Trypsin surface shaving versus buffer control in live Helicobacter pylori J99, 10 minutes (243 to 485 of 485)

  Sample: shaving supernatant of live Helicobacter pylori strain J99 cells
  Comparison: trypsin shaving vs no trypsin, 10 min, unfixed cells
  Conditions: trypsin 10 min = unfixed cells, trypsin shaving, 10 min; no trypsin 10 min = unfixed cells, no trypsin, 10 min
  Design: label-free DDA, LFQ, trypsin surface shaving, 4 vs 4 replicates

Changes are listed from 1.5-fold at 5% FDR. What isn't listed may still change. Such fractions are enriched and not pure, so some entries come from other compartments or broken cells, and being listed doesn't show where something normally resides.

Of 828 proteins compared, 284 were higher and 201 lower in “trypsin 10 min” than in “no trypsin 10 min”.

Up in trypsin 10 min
Ribose-phosphate pyrophosphokinase (prs) [Q9ZLA1]: 4.5×, 4/4 agree; TRANSCRIPTIONAL REGULATOR (jhp_0399) [Q9ZM24]: 4.3×, 4/4 agree; Large ribosomal subunit protein uL14 (rplN) [Q9ZJS2]: 4.3×, 4/4 agree; Methyltransferase (jhp_0756) [Q9ZL25]: 4.2×, 4/4 agree; tRNA (guanine-N(1)-)-methyltransferase (trmD) [Q9ZK66]: 4.2×, 4/4 agree; S-adenosylmethionine synthase (metK) [Q9ZMN5]: 4.2×, 4/4 agree; Carbamoyl phosphate synthase small chain (carA) [Q9ZJY9]: 3.9×, 4/4 agree; GTPase Der (der) [Q9ZL09]: 3.9×, 4/4 agree; RNA polymerase sigma factor RpoD (rpoD) [Q9ZMY3]: 3.8×, 4/4 agree; Putative (jhp_0728) [Q9ZL52]: 3.8×, 4/4 agree; Elongation factor 4 (lepA) [Q9ZM93]: 3.8×, 4/4 agree; IRON-REGULATED OUTER MEMBRANE PROTEIN (frpB_3) [Q9ZJA8]: 3.8×, 4/4 agree; Bifunctional DNA-directed RNA polymerase subunit beta-beta' (rpoBC) [Q9ZK23]: 3.7×, 4/4 agree; Polyphosphate kinase (ppk) [Q9ZM10]: 3.7×, 4/4 agree; Small ribosomal subunit protein bS18 (rpsR) [P66460]: 3.7×, 4/4 agree; Probable ATP-binding protein YbiT (jhp_0789) [Q9ZKZ3]: 3.7×, 4/4 agree; Small ribosomal subunit protein uS5 (rpsE) [P66573]: 3.6×, 4/4 agree; Putative (jhp_0305) [Q9ZMB6]: 3.5×, 4/4 agree; Protein-L-isoaspartate O-methyltransferase (pcm) [Q9ZKC2]: 3.5×, 4/4 agree; Flagellar motor switch protein FliM (fliM) [Q9ZM30]: 3.5×, 4/4 agree; Outer membrane protein (jhp_0857) [Q9ZKS8]: 3.5×, 4/4 agree; Alanine--tRNA ligase (alaS) [Q9ZJY5]: 3.5×, 4/4 agree; N-acetylmuramoyl-L-alanine amidase (amiA) [Q9ZL71]: 3.5×, 4/4 agree.
Large ribosomal subunit protein uL3 (rplC) [Q9ZJR4]: 3.4×, 4/4 agree; NADH-quinone oxidoreductase subunit I (nuoI) [Q9ZJV9]: 3.4×, 4/4 agree; NADH-quinone oxidoreductase (nuoC) [Q9ZJW5]: 3.4×, 4/4 agree; TYPE I RESTRICTION ENZYME (SPECIFICITY SUBUNIT) (hsdS_4) [Q9ZL54]: 3.4×, 4/4 agree; Flagellum-specific ATP synthase (fliI) [Q9ZJJ3]: 3.3×, 4/4 agree; Type I restriction enzyme endonuclease subunit (hsdR_2) [Q9ZKZ8]: 3.2×, 4/4 agree; Tol-Pal system protein TolB (tolB) [Q9ZK86]: 3.2×, 4/4 agree; ATP-dependent Clp protease ATP-binding subunit ClpX (clpX) [Q9ZJL8]: 3.1×, 4/4 agree; Chaperone protein ClpB (clpA) [Q9ZN31]: 3×, 4/4 agree; ATP synthase F1, subunit delta (atpH) [Q9ZK78]: 3×, 4/4 agree; ABC transporter, ATP-binding protein (jhp_0235) [Q9ZMI5]: 3×, 4/4 agree; Flagellar biosynthesis protein FlhF (flhF) [Q9ZM34]: 3×, 4/4 agree; tRNA modification GTPase MnmE (mnmE) [Q9ZJG6]: 3×, 4/4 agree; Probable chromosome-partitioning protein ParB (parB) [Q9ZK75]: 2.9×, 4/4 agree; Transcription termination/antitermination protein NusG (nusG) [Q9ZK20]: 2.9×, 4/4 agree; Putative (jhp_0119) [Q9ZMU8]: 2.9×, 4/4 agree; Cytotoxicity-associated immunodominant antigen (cagA) [Q9ZLT1]: 2.9×, 4/4 agree; Translation initiation factor IF-3 (infC) [Q9ZMV2]: 2.9×, 4/4 agree; site-specific DNA-methyltransferase (adenine-specific) (hsdM_3) [Q9ZJ91]: 2.9×, 4/4 agree; Large ribosomal subunit protein bL21 (rplU) [Q9ZMD9]: 2.9×, 4/4 agree; Hydrogenase, large subunit (hyaB) [Q9ZLK4]: 2.9×, 4/4 agree; Outer membrane protein (jhp_0456) [Q9ZLX0]: 2.8×, 4/4 agree; site-specific DNA-methyltransferase (adenine-specific) (hsdM_2) [Q9ZKZ6]: 2.8×, 4/4 agree.
Hydrogenase, small subunit (hyaA) [Q9ZLK5]: 2.8×, 4/4 agree; Cell division protein FtsZ (ftsZ) [Q9ZKM2]: 2.8×, 4/4 agree; Transcription termination factor Rho (rho) [Q9ZLS9]: 2.7×, 4/4 agree; RIBOFLAVIN-SPECIFIC DEAMINASE (ribD) [Q9ZJB5]: 2.7×, 4/4 agree; Small ribosomal subunit protein uS10 (rpsJ) [P66329]: 2.7×, 4/4 agree; Small ribosomal subunit protein uS7 (rpsG) [P66610]: 2.7×, 4/4 agree; Putative (jhp_0812) [Q9ZKX2]: 2.7×, 4/4 agree; Bifunctional protein FolD (folD) [Q9ZLQ4]: 2.7×, 4/4 agree; Putative (jhp_1053) [Q9ZK88]: 2.7×, 4/4 agree; Exodeoxyribonuclease 7 large subunit (xseA) [Q9ZMH7]: 2.7×, 2/2 agree; Putative (jhp_0153) [Q9ZMR5]: 2.7×, 4/4 agree; Phosphoglycerate kinase (pgk) [Q9ZJP1]: 2.6×, 4/4 agree; Putative (jhp_0612) [Q9ZLG8]: 2.6×, 4/4 agree; NADH-quinone oxidoreductase subunit D (nuoD) [Q9ZJW4]: 2.6×, 4/4 agree; Glycolate oxidase (glcD) [Q9ZLW7]: 2.6×, 4/4 agree; ATP-dependent protease ATPase subunit HslU (hslU) [Q9ZLW1]: 2.6×, 4/4 agree; Carbamoyl phosphate synthase large chain (carB) [Q9ZKT2]: 2.6×, 4/4 agree; Putative (jhp_0572) [Q9ZLK7]: 2.6×, 4/4 agree; Small ribosomal subunit protein uS9 (rpsI) [P66638]: 2.6×, 4/4 agree; Small ribosomal subunit protein uS13 (rpsM) [Q9ZJT2]: 2.6×, 4/4 agree; CTP synthase (pyrG) [Q9ZM99]: 2.5×, 4/4 agree; 4-hydroxy-3-methylbut-2-en-1-yl diphosphate synthase (flavodoxin) (ispG) [Q9ZLL0]: 2.5×, 4/4 agree; RIBOSE 5-PHOSPHATE ISOMERASE (rpi) [Q9ZLQ7]: 2.4×, 4/4 agree.
Flagellar motor switch protein FliN (jhp_0394) [Q9ZM29]: 2.4×, 4/4 agree; Large ribosomal subunit protein bL20 (rplT) [Q9ZMV1]: 2.4×, 4/4 agree; Large ribosomal subunit protein uL1 (rplA) [Q9ZK21]: 2.4×, 4/4 agree; Urease accessory protein UreG (ureG) [Q9ZMZ7]: 2.4×, 4/4 agree; Abc transporter, ATP-binding protein (jhp_0167) [Q9ZMQ1]: 2.4×, 4/4 agree; Tyrosine--tRNA ligase (tyrS) [Q9ZL69]: 2.4×, 4/4 agree; Ribosome maturation factor RimP (rimP) [Q9ZM44]: 2.4×, 4/4 agree; NADH oxidoreductase I (nuoG) [Q9ZJW1]: 2.4×, 4/4 agree; Guanylate kinase (gmk) [Q9ZMB7]: 2.3×, 4/4 agree; UPF0026 protein jhp_0109 (jhp_0109) [Q9ZMV6]: 2.3×, 4/4 agree; Lipoprotein (jhp_1472) [Q9ZJ45]: 2.3×, 4/4 agree; DNA gyrase subunit A (gyrA) [Q9ZLD9]: 2.3×, 4/4 agree; tRNA pseudouridine synthase D (truD) [Q9ZKS5]: 2.2×, 4/4 agree; Cag island protein (cagM) [Q9ZLU1]: 2.2×, 4/4 agree; AMINOTRANSFERASE (jhp_0976) [Q9ZKG0]: 2.2×, 4/4 agree; Protein RecA (recA) [Q9ZMS7]: 2.1×, 4/4 agree; DNA topoisomerase 1 (topA) [Q9ZMV7]: 2.1×, 4/4 agree; Putative (jhp_1067) [Q9ZK74]: 2.1×, 4/4 agree; Large ribosomal subunit protein uL2 (rplB) [Q9ZJR6]: 2.1×, 4/4 agree; Adenylosuccinate synthetase (purA) [Q9ZMI1]: 2.1×, 4/4 agree; Small ribosomal subunit protein bS21 (rpsU) [Q9ZLR9]: 2.1×, 4/4 agree; Large ribosomal subunit protein uL18 (rplR) [Q9ZJS7]: 2.1×, 4/4 agree; Putative (jhp_1435) [Q9ZJ79]: 2.1×, 4/4 agree.
DNA-directed RNA polymerase subunit alpha (rpoA) [Q9ZJT5]: 2.1×, 4/4 agree; 1,4-dihydroxy-6-naphtoate synthase (mqnD) [Q9ZMS8]: 2×, 4/4 agree; Cell division topological specificity factor (minE) [Q9ZMA7]: 2×, 2/2 agree; Cysteine--tRNA ligase (cysS) [Q9ZKW6]: 2×, 4/4 agree; Homoserine kinase (thrB) [Q9ZM48]: 2×, 4/4 agree; Elongation factor Tu (tuf) [Q9ZK19]: 2×, 4/4 agree; Large ribosomal subunit protein uL6 (rplF) [Q9ZJS6]: 2×, 4/4 agree; CARBOXYL-TERMINAL PROTEASE (prc) [Q9ZJN6]: 2×, 4/4 agree; ATP synthase gamma chain (atpG) [Q9ZK80]: 2×, 4/4 agree; GTPase Obg (obg) [Q9ZMD3]: 2×, 4/4 agree; Vacuolating cytotoxin autotransporter (vacA) [Q9ZKW5]: 2×, 4/4 agree; Replicative DNA helicase DnaB (dnaB) [Q9ZJM5]: 2×, 4/4 agree; 2-amino-4-hydroxy-6-hydroxymethyldihydropteridine pyrophosphokinase (folK) [Q9ZM35]: 2×, 4/4 agree; histidine kinase (cheA) [Q9ZKE9]: 2×, 4/4 agree; Holliday junction branch migration complex subunit RuvB (ruvB) [Q9ZM57]: 2×, 4/4 agree; TRANSCRIPTIONAL REGULATOR (jhp_0643) [Q9ZLD7]: 2×, 4/4 agree; Outer membrane protein (jhp_0649) [Q9ZLD1]: 2×, 4/4 agree; Putative (jhp_0319) [Q9ZMA3]: 2×, 4/4 agree; Ribosomal protein uS12 methylthiotransferase RimO (rimO) [Q9ZLA9]: 2×, 4/4 agree; Putative (jhp_0297) [Q9ZMC4]: 1.9×, 4/4 agree; Cysteine desulfurase IscS (iscS) [Q9ZML2]: 1.9×, 4/4 agree; Cag island protein (orf12) [Q9ZLV1]: 1.9×, 4/4 agree; Aspartate--tRNA(Asp/Asn) ligase (aspS) [Q9ZLL9]: 1.9×, 4/4 agree.
Putative (jhp_0604) [Q9ZLH5]: 1.9×, 4/4 agree; Phosphopantetheine adenylyltransferase (coaD) [Q9ZJE4]: 1.9×, 4/4 agree; D-lactate dehydrogenase (cytochrome) (dld) [Q9ZK04]: 1.8×, 4/4 agree; Valine--tRNA ligase (valS) [Q9ZK61]: 1.8×, 4/4 agree; Aminodeoxyfutalosine synthase (mqnE) [Q9ZLI0]: 1.8×, 4/4 agree; NAD-dependent protein deacylase (cobB) [Q9ZJW8]: 1.8×, 4/4 agree; Co-chaperone with DnaK (dnaJ_1) [Q9ZM23]: 1.8×, 4/4 agree; Small ribosomal subunit protein uS15 (rpsO) [Q9ZM39]: 1.8×, 4/4 agree; Methyltransferase (jhp_0629) [Q9ZLF1]: 1.7×, 4/4 agree; Putative (jhp_0668) [Q9ZLB2]: 1.7×, 4/4 agree; Transcription termination/antitermination protein NusA (nusA) [Q9ZJA6]: 1.7×, 4/4 agree; HIT FAMILY PROTEIN (jhp_0678) [Q9ZLA2]: 1.6×, 4/4 agree; dihydropteroate synthase (folP) [Q9ZJZ4]: 1.6×, 4/4 agree; site-specific DNA-methyltransferase (adenine-specific) (JHP1365) [Q9ZJE7]: 1.6×, 4/4 agree; Cag island protein, DNA transfer protein (virB11_1) [Q9ZLV2]: 1.6×, 4/4 agree; Putative (jhp_1004) [Q9ZKD5]: 1.6×, 4/4 agree; Chaperone protein HtpG (htpG) [Q9ZMM2]: 1.6×, 4/4 agree; UDP-N-acetylmuramate--L-alanine ligase (murC) [Q9ZLL2]: 1.5×, 4/4 agree; Methionyl-tRNA formyltransferase (fmt) [Q9ZK72]: 1.5×, 4/4 agree; L-glutamate gamma-semialdehyde dehydrogenase (putA) [Q9ZN12]: 1.5×, 4/4 agree; Phosphoglucosamine mutase (glmM) [Q9ZMZ2]: 1.5×, 4/4 agree; Ferric uptake regulation protein (fur) [Q9ZM26]: 1.5×, 4/4 agree; Pyruvate ferrodoxin oxidoreductase (porG) [Q7DFM2]: 1.5×, 4/4 agree.
Bifunctional protein HldE (hldE) [Q9ZKZ0]: 1.5×, 4/4 agree.

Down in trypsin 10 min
Uncharacterized protein jhp_0447 (jhp_0447) [Q9ZLX9]: 1.8×, 4/4 agree; Hydrogenase maturation factor HypA (hypA) [P0A0U5]: 1.8×, 4/4 agree; Isoleucine--tRNA ligase (ileS) [Q9ZJJ1]: 1.8×, 4/4 agree; Type III pantothenate kinase (coaX) [Q9ZKY6]: 1.8×, 4/4 agree; Oxygen-insensitive NADPH nitroreductase (rdxA) [Q9ZKP7]: 1.8×, 4/4 agree; Putative (jhp_0227) [Q9ZMJ2]: 1.8×, 4/4 agree; Formamidase (amiF) [Q9ZJY8]: 1.8×, 4/4 agree; Enoyl-[acyl-carrier-protein] reductase [NADH] FabI (fabI) [Q9ZMN7]: 1.8×, 4/4 agree; Aspartate ammonia-lyase (aspA) [Q9ZLI5]: 1.8×, 4/4 agree; Fumarate hydratase class II (fumC) [Q9ZJQ9]: 1.8×, 4/4 agree; Putative (jhp_0336) [Q9ZM86]: 1.8×, 4/4 agree; 4-hydroxy-tetrahydrodipicolinate synthase (dapA) [Q9ZM13]: 1.8×, 4/4 agree; Bifunctional protein GlmU (glmU) [Q9ZLF6]: 1.8×, 4/4 agree; DNA-binding protein HU (hup) [Q9ZL08]: 1.8×, 4/4 agree; Putative (jhp_0012) [Q9ZN47]: 1.8×, 4/4 agree; UDP-N-acetylmuramoylalanine--D-glutamate ligase (murD) [Q9ZLY0]: 1.8×, 4/4 agree; Alkyl hydroperoxide reductase C (ahpC) [P56876]: 1.8×, 4/4 agree; Arginine decarboxylase (speA) [Q9ZKH4]: 1.8×, 4/4 agree; Peptide methionine sulfoxide reductase MsrA/MsrB (msrAB) [Q9ZMK8]: 1.8×, 4/4 agree; Putative (jhp_0842) [Q9ZKU3]: 1.8×, 4/4 agree; Putative (jhp_0973) [Q9ZKG3]: 1.8×, 4/4 agree.
Transcription elongation factor GreA (greA) [P64276]: 1.8×, 4/4 agree; Putative (jhp_0964) [Q9ZKH2]: 1.8×, 4/4 agree; ACETYL-COA ACETYLTRANSFERASE (thl) [Q9ZLE2]: 1.8×, 4/4 agree; Putative (jhp_0631) [Q9ZLE9]: 1.7×, 4/4 agree; Alanine racemase (alr) [Q9ZKQ9]: 1.7×, 4/4 agree; Phenylalanine--tRNA ligase alpha subunit (pheS) [Q9ZKF9]: 1.7×, 4/4 agree; Putative (jhp_0301) [Q9ZMC0]: 1.7×, 4/4 agree; L-seryl-tRNA(Sec) selenium transferase (selA) [Q9ZJA7]: 1.7×, 4/4 agree; Urease subunit beta (ureB) [P69997]: 1.7×, 4/4 agree; Putative (jhp_0628) [Q9ZLF2]: 1.7×, 4/4 agree; Delta-aminolevulinic acid dehydratase (hemB) [Q9ZMR8]: 1.7×, 4/4 agree; Chemotaxis protein (cheV_2) [Q9ZLM0]: 1.7×, 4/4 agree; Phosphoribosylamine--glycine ligase (purD) [Q9ZK07]: 1.7×, 4/4 agree; Bacterial non-heme ferritin (ftnA) [Q9ZLI1]: 1.7×, 4/4 agree; 2,3-bisphosphoglycerate-independent phosphoglycerate mutase (gpmI) [Q9ZKM7]: 1.7×, 4/4 agree; Co-chaperonin GroES (groES) [P0A0R4]: 1.7×, 4/4 agree; Cystathionine gamma-synthase (metB) [Q9ZMW7]: 1.7×, 4/4 agree; ATP-dependent protease subunit HslV (hslV) [Q9ZLW2]: 1.7×, 4/4 agree; Uncharacterized protein jhp_0995 (jhp_0995) [P64660]: 1.7×, 4/4 agree; Putative (jhp_0467) [Q9ZLV9]: 1.7×, 4/4 agree; Carboxynorspermidine/carboxyspermidine decarboxylase (nspC) [Q9ZN41]: 1.7×, 4/4 agree.
Large ribosomal subunit protein uL24 (rplX) [Q9ZJS3]: 1.7×, 4/4 agree; Putative (jhp_0720) [Q9ZL60]: 1.7×, 4/4 agree; Glutathione hydrolase proenzyme (ggt) [Q9ZK95]: 1.7×, 4/4 agree; Large ribosomal subunit protein uL29 (rpmC) [Q9ZJS1]: 1.7×, 4/4 agree; GMP synthase [glutamine-hydrolyzing] (guaA) [Q9ZKG4]: 1.7×, 4/4 agree; Succinyl-CoA:3-ketoacid coenzyme A transferase subunit A (scoA) [Q9ZLE3]: 1.7×, 4/4 agree; Efflux transporter (jhp_0553) [Q9ZLM6]: 1.7×, 4/4 agree; Putative (jhp_0395) [Q9ZM28]: 1.7×, 4/4 agree; Flagellar hook-associated protein 2 (fliD) [Q9ZL91]: 1.7×, 4/4 agree; Putative (jhp_0691) [Q9ZL89]: 1.7×, 4/4 agree; Uncharacterized HIT-like protein jhp_0977 (jhp_0977) [P64383]: 1.7×, 4/4 agree; Ferredoxin (jhp_0262) [Q9ZMF8]: 1.7×, 4/4 agree; Large ribosomal subunit protein bL9 (rplI) [Q9ZLW3]: 1.7×, 4/4 agree; THIOREDOXIN REDUCTASE (trxB_2) [Q9ZK51]: 1.7×, 4/4 agree; Urease subunit alpha (ureA) [Q9ZMZ4]: 1.7×, 4/4 agree; Ribonucleoside-diphosphate reductase subunit beta (nrdB) [Q9ZKC3]: 1.7×, 4/4 agree; Diaminopimelate decarboxylase (lysA) [Q9ZME5]: 1.7×, 4/4 agree; Putative (jhp_0190) [Q9ZMM8]: 1.7×, 4/4 agree; 4-hydroxy-tetrahydrodipicolinate reductase (dapB) [Q9ZLW6]: 1.7×, 4/4 agree; 6-carboxy-5,6,7,8-tetrahydropterin synthase (queD) [Q9ZKR8]: 1.7×, 4/4 agree; Aspartyl/glutamyl-tRNA(Asn/Gln) amidotransferase subunit B (gatB) [Q9ZLH6]: 1.6×, 4/4 agree.
Neuraminyllactose-binding hemagglutinin (jhp_0971) [Q9ZKG5]: 1.6×, 4/4 agree; Cag island protein (cagD) [Q9ZLT3]: 1.6×, 4/4 agree; Putative (jhp_0294) [Q9ZMC7]: 1.6×, 4/4 agree; Probable transcriptional regulatory protein jhp_0149 (jhp_0149) [Q9ZMR9]: 1.6×, 4/4 agree; Putative (jhp_0316) [Q9ZMA6]: 1.6×, 4/4 agree; Phenylalanine--tRNA ligase beta subunit (pheT) [Q9ZKF8]: 1.6×, 4/4 agree; Chaperonin GroEL (groEL) [Q9ZN50]: 1.6×, 4/4 agree; Small ribosomal subunit protein bS1 (rpsA) [Q9ZKF6]: 1.6×, 4/4 agree; Deoxyuridine 5'-triphosphate nucleotidohydrolase (dut) [Q9ZKY3]: 1.6×, 4/4 agree; 2,3,4,5-TETRAHYDROPYRIDINE-2-CARBOXYLATE N-SUCCINYLTRANSFERASE (dapD) [Q9ZLK9]: 1.6×, 4/4 agree; Putative (jhp_0573) [Q9ZLK6]: 1.6×, 4/4 agree; Chemotaxis protein CheY1 (cheY1) [Q9ZM64]: 1.6×, 4/4 agree; Large ribosomal subunit protein bL12 (rplL) [P56875]: 1.6×, 4/4 agree; 5'-nucleotidase SurE (surE) [Q9ZKS0]: 1.6×, 4/4 agree; Catalase (katA) [Q9ZKX5]: 1.6×, 4/4 agree; Chemotaxis protein (cheV_3) [Q9ZKF0]: 1.6×, 4/4 agree; 3-oxoacyl-[acyl-carrier-protein] synthase 2 (fabB) [Q9ZLS2]: 1.6×, 4/4 agree; Uncharacterized protein jhp_1324 (jhp_1324) [Q9ZJI5]: 1.6×, 4/4 agree; 3-dehydroquinate dehydratase (aroQ) [Q9ZM37]: 1.6×, 4/4 agree; Probable nicotinate-nucleotide pyrophosphorylase [carboxylating] (nadC) [Q9ZJN2]: 1.6×, 4/4 agree; Glutamine--fructose-6-phosphate aminotransferase [isomerizing] (glmS) [Q9ZJ94]: 1.6×, 4/4 agree.
Cation efflux system protein (czcB_1) [Q9ZKN1]: 1.6×, 4/4 agree; Succinyl-CoA:3-ketoacid coenzyme A transferase subunit B (scoB) [Q9ZLE4]: 1.6×, 4/4 agree; FLAGELLAR BASAL-BODY/ROD/HOOKPROTEIN (jhp_0844) [Q9ZKU1]: 1.6×, 4/4 agree; Putative (jhp_0717) [Q9ZL63]: 1.6×, 4/4 agree; D-alanine--D-alanine ligase (ddl) [Q9ZLA5]: 1.6×, 4/4 agree; UDP-N-acetylglucosamine 4,6-dehydratase (jhp_0778) [Q9ZL04]: 1.6×, 4/4 agree; Porphobilinogen deaminase (hemC) [Q9ZMJ7]: 1.6×, 4/4 agree; Putative (jhp_0216) [Q9ZMK3]: 1.6×, 4/4 agree; GMP reductase (guaC) [Q9ZKZ2]: 1.5×, 4/4 agree; RQC P-site tRNA stabilizing factor (rqcP) [Q9ZJJ0]: 1.5×, 4/4 agree; Probable dihydroorotase-like protein (pyrC') [Q9ZMG9]: 1.5×, 4/4 agree; DNA 3'-5' helicase (pcrA) [Q9ZJ69]: 1.5×, 4/4 agree; site-specific DNA-methyltransferase (adenine-specific) (jhp_1409) [Q9ZJA4]: 1.5×, 4/4 agree; XANTHINE-GUANINE PHOSPHORIBOSYLTRANSFERASE (gpt) [Q9ZLA8]: 1.5×, 4/4 agree; ZINC PROTEASE (jhp_0411) [Q9ZM12]: 1.5×, 4/4 agree; Putative (jhp_0658) [Q9ZLC2]: 1.5×, 4/4 agree; Tryptophan synthase alpha chain (trpA) [Q9ZJV0]: 1.5×, 4/4 agree; Putative (jhp_1374) [Q9ZJD8]: 1.5×, 4/4 agree; Thioredoxin (trxA) [P66929]: 1.5×, 4/4 agree; Putative (jhp_0907) [Q9ZKM8]: 1.5×, 4/4 agree.